# Liver polar metabolites in Mul1 knockout versus wild-type mice on a high-fat diet (negative-ion LC-MS)

MUL1 is an E3 ubiquitin ligase of the outer mitochondrial membrane that takes part in mitochondrial dynamics and mitophagy. Whole-body Mul1 knockout mice and wild-type mice were fed a diet with 60% of calories from fat for 16 weeks from 8 weeks of age. Polar metabolites were then extracted from the liver and measured by reversed-phase LC-MS in negative-ion mode.

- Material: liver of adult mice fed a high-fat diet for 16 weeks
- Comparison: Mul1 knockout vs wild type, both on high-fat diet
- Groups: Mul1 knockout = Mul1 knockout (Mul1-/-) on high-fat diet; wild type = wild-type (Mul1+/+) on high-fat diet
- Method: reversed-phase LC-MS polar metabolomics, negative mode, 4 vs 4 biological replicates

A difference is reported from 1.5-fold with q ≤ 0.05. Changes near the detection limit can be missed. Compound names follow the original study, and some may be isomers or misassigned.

Of 136 compounds compared, 3 were higher and 3 lower in “Mul1 knockout” than in “wild type”.

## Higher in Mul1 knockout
- Orotic acid — 5.8×, 4/4 agree
- 2-Hydroxybutyric acid — 2.2×, 4/4 agree
- Adenine — 1.8×, 4/4 agree

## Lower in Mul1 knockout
- Glutathione — 2.1×, 4/4 agree
- Glucuronic acid — 2×, 4/4 agree
- 2-Hydroxyphenylacetic acid — 1.9×, 4/4 agree

Orotic acid, an intermediate of de novo pyrimidine synthesis, shows the largest rise in knockout liver. Reduced glutathione falls, which fits with the increased oxidative stress linked to Mul1 loss. Knockout mice resist diet-induced obesity and fatty liver, so some differences may reflect their leaner livers rather than a direct effect of MUL1.